Tom1 – Target of myb1 homolog (Chicken), Rattus norvegicus

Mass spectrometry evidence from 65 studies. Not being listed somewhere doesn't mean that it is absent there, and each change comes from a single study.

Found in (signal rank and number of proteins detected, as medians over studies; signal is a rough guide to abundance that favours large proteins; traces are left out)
* right ventricle	rank 1100 of 5300 (1 study)
* right atrium	rank 1100 of 5700 (1 study)
* plantaris muscle	rank 520 of 1100 (1 study)
* thymus	rank 970 of 3800 (1 study)
* left atrium	rank 1200 of 5600 (1 study)
* NR8383 cells	rank 1200 of 6000 (1 study)
* left ventricle	rank 1200 of 5400 (1 study)
* INS-1E cells	rank 1700 of 10000 (1 study)
* kidney	rank 1500 of 7300 (3 studies, 1500 to 1600)
* heart	rank 1200 of 4400 (7 studies, 740 to 1900)
* spermatids	rank 1200 of 4200 (1 study)
* bone marrow mesenchymal stromal cells	rank 1700 of 7300 (1 study)
* cerebellum molecular layer	rank 1500 of 5100 (1 study)
* urine	rank 920 of 1900 (1 study)
* cultured neuronal cells	rank 1700 of 6300 (1 study)
* cardiac fibroblasts	rank 1100 of 2800 (1 study)
* spermatocytes	rank 1400 of 4300 (1 study)
* cerebellar white matter	rank 1600 of 4900 (1 study)
* cardiomyocytes	rank 1400 of 4000 (3 studies, 1200 to 2400)
* testis	rank 1700 of 5600 (1 study)
* trigeminal ganglion	rank 1600 of 4800 (1 study)
* cerebral cortex	rank 1500 of 3900 (1 study)
* lung	rank 2200 of 7600 (2 studies, 1900 to 2500)
* PC12 cells	rank 1600 of 3700 (2 studies, 1300 to 1900)
* kidney tubules	rank 2000 of 5900 (1 study)
* submandibular gland	rank 1800 of 4700 (1 study)
* skeletal muscle	rank 1600 of 3400 (1 study)
* Sertoli cells	rank 1900 of 4400 (1 study)
* spinal cord	rank 2500 of 6700 (2 studies, 2200 to 2700)
* atrial cardiomyocytes	rank 2000 of 4400 (1 study)
* medial amygdala	rank 2100 of 4500 (1 study)
* liver	rank 1900 of 3700 (7 studies, 1500 to 2400)
* brain	rank 2000 of 3900 (3 studies, 1600 to 2200)
* neocortex	rank 1800 of 3300 (1 study)
* hippocampus	rank 2100 of 4400 (8 studies, middle half 1600 to 2300)
* INS-1 cells	rank 2300 of 5000 (1 study)
* glomerulus	rank 2500 of 6200 (1 study)
* heart left ventricle	rank 1900 of 3300 (4 studies, 1300 to 2200)
* cardiomyocyte-neuron co-culture	rank 1700 of 2500 (1 study)
* nucleus accumbens	rank 2700 of 5900 (2 studies, 2000 to 3400)
* cortical neurons	rank 2600 of 4700 (1 study)
* medial prefrontal cortex	rank 2600 of 4500 (1 study)
* heart primordium	rank 3300 of 7200 (1 study)
* primitive heart tube	rank 3300 of 7100 (1 study)
* frontal cortex	rank 3100 of 5800 (2 studies, 1900 to 4300)
* neurointermediate lobe of pituitary	rank 3800 of 7400 (2 studies, 2800 to 4800)

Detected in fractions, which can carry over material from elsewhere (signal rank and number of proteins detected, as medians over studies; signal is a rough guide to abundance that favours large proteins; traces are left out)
* INS-1E cells, nucleus	rank 1600 of 9300 (1 study)
* INS-1E cells, cytoplasm	rank 1400 of 6800 (1 study)
* INS-1E cells, membranes	rank 2700 of 9300 (1 study)

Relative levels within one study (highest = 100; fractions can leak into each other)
* fractions of INS-1E cells: nucleus 100, cytoplasm 98, whole 73, membranes 31

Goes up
* membrane-enriched fraction of rat L6 myoblast cell line differentiated into myotubes | 3 days of differentiation vs undifferentiated myoblasts | 1.9-fold (n=3)
* membrane-enriched fraction of rat L6 myoblast cell line differentiated into myotubes | 7-day myotubes vs undifferentiated myoblasts | 2.6-fold (n=3)

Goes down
* neonatal rat ventricular myocytes in culture | Tbx18 transduction vs GFP transduction | 1.3-fold (n=5)

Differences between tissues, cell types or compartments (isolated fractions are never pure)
* Rattus norvegicus INS-1E cells | membrane fraction vs total lysate | 2.7-fold lower (n=3)
* Rattus norvegicus | lung vs kidney | 1.6-fold lower (n=4)

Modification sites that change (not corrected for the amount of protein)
* S376 phosphorylation (Q5XI21): differentiated rat L6 myotubes | aripiprazole vs untreated | 1.8-fold higher (n=4)
* S376 phosphorylation (Q5XI21): differentiated rat L6 myotubes | TPA vs untreated | 10-fold higher (n=3)
* S405 phosphorylation (Q5XI21): differentiated rat L6 myotubes | berberine vs untreated | 2.4-fold higher (n=4)
* S405 phosphorylation (Q5XI21): differentiated rat L6 myotubes | aripiprazole vs untreated | 6.4-fold higher (n=4)
* S405 phosphorylation (Q5XI21): differentiated rat L6 myotubes | AICAR and A-769662 vs untreated | 2.7-fold higher (n=3)
* S405 phosphorylation (Q5XI21): differentiated rat L6 myotubes | thapsigargin vs untreated | 4.5-fold higher (n=4)
* S405 phosphorylation (Q5XI21): differentiated rat L6 myotubes | hyperosmotic stress vs untreated | 3.1-fold higher (n=3)